Oryctolagus cuniculus GALK1, Galactokinase 1

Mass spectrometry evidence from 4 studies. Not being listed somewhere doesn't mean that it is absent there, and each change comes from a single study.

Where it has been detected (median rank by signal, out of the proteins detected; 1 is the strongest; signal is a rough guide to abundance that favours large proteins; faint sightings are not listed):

liver: no. 320 of 800 (3 studies, 290 to 560)
liver (Oryctolagus cuniculus with Rabbit haemorrhagic disease virus): no. 390 of 1200 (1 study)
heart left ventricle: no. 1100 of 4300 (1 study)